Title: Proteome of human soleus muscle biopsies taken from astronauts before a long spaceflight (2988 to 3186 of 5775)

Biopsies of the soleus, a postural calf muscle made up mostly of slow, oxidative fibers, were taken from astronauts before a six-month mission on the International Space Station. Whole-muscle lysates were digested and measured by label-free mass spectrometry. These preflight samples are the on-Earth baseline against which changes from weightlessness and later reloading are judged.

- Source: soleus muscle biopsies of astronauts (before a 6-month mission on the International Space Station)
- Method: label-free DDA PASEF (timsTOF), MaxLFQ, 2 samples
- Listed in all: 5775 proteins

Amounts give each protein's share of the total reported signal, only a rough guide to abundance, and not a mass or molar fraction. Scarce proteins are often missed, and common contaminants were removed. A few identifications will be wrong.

rank	gene name	protein id	protein	amount (ppm)	found in
2988	NCLN	Q969V3	BOS complex subunit NCLN	18	2/2
2989	GART	P22102	Trifunctional purine biosynthetic protein adenosine-3	18	2/2
2990	CLNS1A	P54105	Methylosome subunit pICln	18	2/2
2991	SKIC2	Q15477	Superkiller complex protein 2	18	2/2
2992	METTL3	Q86U44	N(6)-adenosine-methyltransferase catalytic subunit METTL3	18	2/2
2993	FNTA	P49354	Protein farnesyltransferase/geranylgeranyltransferase type-1 subunit alpha	18	2/2
2994	PLD2	O14939	Phospholipase D2	18	1/2
2995	CCDC91	Q7Z6B0	Coiled-coil domain-containing protein 91	18	2/2
2996	ZZZ3	Q8IYH5	ZZ-type zinc finger-containing protein 3	18	2/2
2997	MAPK1	P28482	Mitogen-activated protein kinase 1	18	2/2
2998	C8orf33	Q9H7E9	UPF0488 protein C8orf33	18	1/2
2999	NOP53	Q9NZM5	Ribosome biogenesis protein NOP53	18	2/2
3000	NHS	Q6T4R5	Actin remodeling regulator NHS	18	2/2
3001	CHMP2A	O43633	Charged multivesicular body protein 2a	18	1/2
3002	DERA	Q9Y315	Deoxyribose-phosphate aldolase	18	1/2
3003	MIDEAS	Q6PJG2	Mitotic deacetylase-associated SANT domain protein	18	2/2
3004	ERP44	Q9BS26	Endoplasmic reticulum resident protein 44	18	2/2
3005	CCS	O14618	Copper chaperone for superoxide dismutase	18	1/2
3006	RNF214	Q8ND24	RING finger protein 214	18	2/2
3007	ITFG1	Q8TB96	T-cell immunomodulatory protein	18	2/2
3008	CIC	Q96RK0	Protein capicua homolog	18	1/2
3009	SUN2	Q9UH99	SUN domain-containing protein 2	18	2/2
3010	RPL21	P46778	Large ribosomal subunit protein eL21	18	2/2
3011	TRIM55	Q9BYV6	Tripartite motif-containing protein 55	18	2/2
3012	ARHGDIB	P52566	Rho GDP-dissociation inhibitor 2	18	2/2
3013	LIMCH1	Q9UPQ0	LIM and calponin homology domains-containing protein 1	18	2/2
3014	AASDHPPT	Q9NRN7	L-aminoadipate-semialdehyde dehydrogenase-phosphopantetheinyl transferase	18	2/2
3015	S100A16	Q96FQ6	Protein S100-A16	18	2/2
3016	WDR44	Q5JSH3	WD repeat-containing protein 44	18	2/2
3017	NCAPD3	P42695	Condensin-2 complex subunit D3	18	1/2
3018	PRPF31	Q8WWY3	U4/U6 small nuclear ribonucleoprotein Prp31	18	2/2
3019	LANCL1	O43813	Glutathione S-transferase LANCL1	18	2/2
3020	SMG1	Q96Q15	Serine/threonine-protein kinase SMG1	18	2/2
3021	ANKRD13A	Q8IZ07	Ankyrin repeat domain-containing protein 13A	18	1/2
3022	AGO2	Q9UKV8	Protein argonaute-2	18	1/2
3023	MKI67	P46013	Proliferation marker protein Ki-67	18	2/2
3024	NFATC1	O95644	Nuclear factor of activated T-cells, cytoplasmic 1	18	2/2
3025	PPP1R12C	Q9BZL4	Protein phosphatase 1 regulatory subunit 12C	18	2/2
3026	ARFGAP1	Q8N6T3	ADP-ribosylation factor GTPase-activating protein 1	18	2/2
3027	SETD7	Q8WTS6	Histone-lysine N-methyltransferase SETD7	18	2/2
3028	SNRNP200	O75643	U5 small nuclear ribonucleoprotein 200 kDa helicase	18	2/2
3029	BMS1	Q14692	Ribosome biogenesis protein BMS1 homolog	18	2/2
3030	IPO7	O95373	Importin-7	18	2/2
3031	NCOA6	Q14686	Nuclear receptor coactivator 6	18	2/2
3032	DYNLT1	P63172	Dynein light chain Tctex-type 1	18	2/2
3033	UBA5	Q9GZZ9	Ubiquitin-like modifier-activating enzyme 5	18	2/2
3034	KRR1	Q13601	KRR1 small subunit processome component homolog	18	2/2
3035	TENT2	Q6PIY7	Poly(A) RNA polymerase GLD2	18	1/2
3036	UNC45A	Q9H3U1	Protein unc-45 homolog A	18	2/2
3037	RANBP9	Q96S59	Ran-binding protein 9	18	2/2
3038	MARCHF7	Q9H992	E3 ubiquitin-protein ligase MARCHF7	18	1/2
3039	PDE6D	O43924	Retinal rod rhodopsin-sensitive cGMP 3',5'-cyclic phosphodiesterase subunit delta	18	2/2
3040	NAA20	P61599	N-alpha-acetyltransferase 20	18	2/2
3041	AMPD3	Q01432	AMP deaminase 3	18	1/2
3042	ILVBL	A1L0T0	2-hydroxyacyl-CoA lyase 2	18	2/2
3043	TMEM38B	Q9NVV0	Trimeric intracellular cation channel type B	18	2/2
3044	FBXW8	Q8N3Y1	F-box/WD repeat-containing protein 8	18	1/2
3045	DENND10/DENND10P1	Q8TCE6	DENN domain-containing protein 10	18	2/2
3046	FNBP1L	Q5T0N5	Formin-binding protein 1-like	18	2/2
3047	ATRN	O75882	Attractin	18	2/2
3048	CLMP	Q9H6B4	CXADR-like membrane protein	18	1/2
3049	PLEKHO2	Q8TD55	Pleckstrin homology domain-containing family O member 2	18	2/2
3050	PAPOLA	P51003	Poly(A) polymerase alpha	18	1/2
3051	RBM33	Q96EV2	RNA-binding protein 33	18	2/2
3052	BORCS6	Q96GS4	BLOC-1-related complex subunit 6	18	2/2
3053	PPP1R12B	O60237	Protein phosphatase 1 regulatory subunit 12B	18	2/2
3054	OARD1	Q9Y530	ADP-ribose glycohydrolase OARD1	18	1/2
3055	RPS15A	P62244	Small ribosomal subunit protein uS8	18	2/2
3056	ABLIM3	O94929	Actin-binding LIM protein 3	18	2/2
3057	NANS	Q9NR45	N-acetylneuraminate-9-phosphate synthase	18	2/2
3058	BOLA3	Q53S33	BolA-like protein 3	18	1/2
3059	SYNJ2	O15056	Synaptojanin-2	18	1/2
3060	DKK1	O94907	Dickkopf-related protein 1	18	2/2
3061	GAA	P10253	Lysosomal alpha-glucosidase	18	2/2
3062	SDF2L1	Q9HCN8	Stromal cell-derived factor 2-like protein 1	17	2/2
3063	TMED9	Q9BVK6	Transmembrane emp24 domain-containing protein 9	17	2/2
3064	CCNL1	Q9UK58	Cyclin-L1	17	2/2
3065	A0A1W2PNV4	A0A1W2PNV4	Actin-related protein 2/3 complex subunit 1A	17	2/2
3066	AP1S1	P61966	AP-1 complex subunit sigma-1A	17	1/2
3067	MTHFS	P49914	5-formyltetrahydrofolate cyclo-ligase	17	2/2
3068	LSS	P48449	Lanosterol synthase	17	2/2
3069	CALCOCO2	Q13137	Calcium-binding and coiled-coil domain-containing protein 2	17	2/2
3070	SEPHS1	P49903	Selenide, water dikinase 1	17	2/2
3071	NUP85	Q9BW27	Nuclear pore complex protein Nup85	17	2/2
3072	NSA2	O95478	Ribosome biogenesis protein NSA2 homolog	17	2/2
3073	NDC1	Q9BTX1	Nucleoporin NDC1	17	1/2
3074	PCBP2	Q15366	Poly(rC)-binding protein 2	17	2/2
3075	SEC61A1	P61619	Protein transport protein Sec61 subunit alpha isoform 1	17	2/2
3076	GPAT4	Q86UL3	Glycerol-3-phosphate acyltransferase 4	17	1/2
3077	ZBTB21	Q9ULJ3	Zinc finger and BTB domain-containing protein 21	17	2/2
3078	LSM2	Q9Y333	U6 snRNA-associated Sm-like protein LSm2	17	1/2
3079	CCT5	P48643	T-complex protein 1 subunit epsilon	17	2/2
3080	KYAT3	Q6YP21	Kynurenine--oxoglutarate transaminase 3	17	2/2
3081	CEBPD	P49716	CCAAT/enhancer-binding protein delta	17	1/2
3082	KATNB1	Q9BVA0	Katanin p80 WD40 repeat-containing subunit B1	17	1/2
3083	NISCH	Q9Y2I1	Nischarin	17	1/2
3084	EMC1	Q8N766	ER membrane protein complex subunit 1	17	2/2
3085	APOH	P02749	Beta-2-glycoprotein 1	17	2/2
3086	SMARCD2	Q92925	SWI/SNF-related matrix-associated actin-dependent regulator of chromatin subfamily D member 2	17	2/2
3087	SEPTIN7	Q16181	Septin-7	17	2/2
3088	CUL2	Q13617	Cullin-2	17	2/2
3089	CNP	P09543	2',3'-cyclic-nucleotide 3'-phosphodiesterase	17	2/2
3090	PPIL4	Q8WUA2	Peptidyl-prolyl cis-trans isomerase-like 4	17	2/2
3091	NHERF2	Q15599	Na(+)/H(+) exchange regulatory cofactor NHE-RF2	17	2/2
3092	MPP1	Q00013	55 kDa erythrocyte membrane protein	17	2/2
3093	MYD88	Q99836	Myeloid differentiation primary response protein MyD88	17	1/2
3094	HMOX2	P30519	Heme oxygenase 2	17	2/2
3095	PTBP3	O95758	Polypyrimidine tract-binding protein 3	17	2/2
3096	ZC3H18	Q86VM9	Zinc finger CCCH domain-containing protein 18	17	1/2
3097	DHFR	P00374	Dihydrofolate reductase	17	2/2
3098	KLHL9/KLHL13	Q9P2J3	Kelch-like protein 9	17	2/2
3099	BAD	Q92934	Bcl2-associated agonist of cell death	17	1/2
3100	GSTT2B/GSTT2	P0CG30	Glutathione S-transferase theta-2B	17	2/2
3101	NUP133	Q8WUM0	Nuclear pore complex protein Nup133	17	2/2
3102	ERLEC1	Q96DZ1	Endoplasmic reticulum lectin 1	17	2/2
3103	PSMD10	O75832	26S proteasome non-ATPase regulatory subunit 10	17	2/2
3104	PHC2	Q8IXK0	Polyhomeotic-like protein 2	17	1/2
3105	PRPF18	Q99633	Pre-mRNA-splicing factor 18	17	1/2
3106	MAP4K5	Q9Y4K4	Mitogen-activated protein kinase kinase kinase kinase 5	17	2/2
3107	HEATR5B	Q9P2D3	HEAT repeat-containing protein 5B	17	2/2
3108	CC2D1A	Q6P1N0	Coiled-coil and C2 domain-containing protein 1A	17	2/2
3109	VPS13A	Q96RL7	Intermembrane lipid transfer protein VPS13A	17	2/2
3110	S100B	P04271	Protein S100-B	17	2/2
3111	TCERG1	O14776	Transcription elongation regulator 1	17	1/2
3112	RBM8A	Q9Y5S9	RNA-binding protein 8A	17	2/2
3113	CTBP1	Q13363	C-terminal-binding protein 1	17	2/2
3114	SPATS2	Q86XZ4	Spermatogenesis-associated serine-rich protein 2	17	2/2
3115	MMAB	Q96EY8	Corrinoid adenosyltransferase MMAB	17	2/2
3116	ANKLE2	Q86XL3	Ankyrin repeat and LEM domain-containing protein 2	17	2/2
3117	CHD4	Q14839	Chromodomain-helicase-DNA-binding protein 4	17	2/2
3118	FOXP1	Q9H334	Forkhead box protein P1	17	2/2
3119	RSBN1	Q5VWQ0	Lysine-specific demethylase 9	17	1/2
3120	FERMT2	Q96AC1	Fermitin family homolog 2	17	2/2
3121	RPL24	P83731	Large ribosomal subunit protein eL24	17	2/2
3122	POLL	Q9UGP5	DNA polymerase lambda	17	1/2
3123	MICALL2	Q8IY33	MICAL-like protein 2	17	1/2
3124	LAMTOR1	Q6IAA8	Ragulator complex protein LAMTOR1	17	2/2
3125	YTHDF1	Q9BYJ9	YTH domain-containing family protein 1	17	1/2
3126	MOB2	Q70IA6	MOB kinase activator 2	17	2/2
3127	CCDC50	Q8IVM0	Coiled-coil domain-containing protein 50	17	2/2
3128	FER	P16591	Tyrosine-protein kinase Fer	17	1/2
3129	MPO	P05164	Myeloperoxidase	17	2/2
3130	ITGB3	P05106	Integrin beta-3	17	2/2
3131	ADCY10	Q96PN6	Adenylate cyclase type 10	17	2/2
3132	USP3	Q9Y6I4	Ubiquitin carboxyl-terminal hydrolase 3	17	2/2
3133	PTGFRN	Q9P2B2	Prostaglandin F2 receptor negative regulator	17	2/2
3134	CNTNAP1	P78357	Contactin-associated protein 1	17	2/2
3135	PDXP	Q96GD0	Chronophin	17	2/2
3136	MICU1	Q9BPX6	Calcium uptake protein 1, mitochondrial	16	2/2
3137	SET	Q01105	Protein SET	16	2/2
3138	GRSF1	Q12849	G-rich sequence factor 1	16	2/2
3139	FAT4	Q6V0I7	Protocadherin Fat 4	16	2/2
3140	PTPRG	P23470	Receptor-type tyrosine-protein phosphatase gamma	16	1/2
3141	GLTP	Q9NZD2	Glycolipid transfer protein	16	2/2
3142	IPO9	Q96P70	Importin-9	16	2/2
3143	PPP4R1	Q8TF05	Serine/threonine-protein phosphatase 4 regulatory subunit 1	16	2/2
3144	NECTIN2	Q92692	Nectin-2	16	2/2
3145	PPT1	P50897	Palmitoyl-protein thioesterase 1	16	2/2
3146	IGHV5-51	A0A0C4DH38	Immunoglobulin heavy variable 5-51	16	1/2
3147	NUDCD3	Q8IVD9	NudC domain-containing protein 3	16	2/2
3148	SDR39U1	Q9NRG7	Epimerase family protein SDR39U1	16	2/2
3149	ABHD16A	O95870	Phosphatidylserine lipase ABHD16A	16	2/2
3150	OLFML1	Q6UWY5	Olfactomedin-like protein 1	16	1/2
3151	WBP2	Q969T9	WW domain-binding protein 2	16	2/2
3152	CYTH3/CYTH2	O43739	Cytohesin-3	16	1/2
3153	TTC38	Q5R3I4	Tetratricopeptide repeat protein 38	16	2/2
3154	COL8A1	P27658	Collagen alpha-1(VIII) chain	16	1/2
3155	BTF3	P20290	Transcription factor BTF3	16	2/2
3156	B3GAT3	O94766	Galactosylgalactosylxylosylprotein 3-beta-glucuronosyltransferase 3	16	2/2
3157	SIN3A	Q96ST3	Paired amphipathic helix protein Sin3a	16	2/2
3158	SEC23B	Q15437	Protein transport protein Sec23B	16	1/2
3159	EXOSC7	Q15024	Exosome complex component RRP42	16	2/2
3160	NTAN1	Q96AB6	Protein N-terminal asparagine amidohydrolase	16	1/2
3161	SEMA4C	Q9C0C4	Semaphorin-4C	16	2/2
3162	MRPS10	P82664	Small ribosomal subunit protein uS10m	16	2/2
3163	NUP214	P35658	Nuclear pore complex protein Nup214	16	2/2
3164	SF3A2	Q15428	Splicing factor 3A subunit 2	16	2/2
3165	PKD2	Q13563	Polycystin-2	16	1/2
3166	CFH	P08603	Complement factor H	16	2/2
3167	MRPL11	Q9Y3B7	Large ribosomal subunit protein uL11m	16	2/2
3168	C18orf32	Q8TCD1	UPF0729 protein C18orf32	16	2/2
3169	ZHX1	Q9UKY1	Zinc fingers and homeoboxes protein 1	16	1/2
3170	CBX4	O00257	E3 SUMO-protein ligase CBX4	16	1/2
3171	ARID1A	O14497	AT-rich interactive domain-containing protein 1A	16	2/2
3172	AP4E1	Q9UPM8	AP-4 complex subunit epsilon-1	16	2/2
3173	OBSL1	O75147	Obscurin-like protein 1	16	1/2
3174	S1PR3	Q99500	Sphingosine 1-phosphate receptor 3	16	1/2
3175	TRMT5	Q32P41	tRNA (guanine(37)-N(1))-methyltransferase	16	2/2
3176	ZC3HAV1	Q7Z2W4	Zinc finger CCCH-type antiviral protein 1	16	2/2
3177	HPRT1	P00492	Hypoxanthine-guanine phosphoribosyltransferase	16	2/2
3178	CNOT7	Q9UIV1	CCR4-NOT transcription complex subunit 7	16	1/2
3179	MLLT1	Q03111	Protein ENL	16	1/2
3180	ETHE1	O95571	Persulfide dioxygenase ETHE1, mitochondrial	16	2/2
3181	NOLC1	Q14978	Nucleolar and coiled-body phosphoprotein 1	16	2/2
3182	NOSIP	Q9Y314	Nitric oxide synthase-interacting protein	16	1/2
3183	IPO11	Q9UI26	Importin-11	16	2/2
3184	FAM114A1	Q8IWE2	Protein NOXP20	16	2/2
3185	AGMO	Q6ZNB7	Alkylglycerol monooxygenase	16	2/2
3186	MSH3	P20585	DNA mismatch repair protein Msh3	16	2/2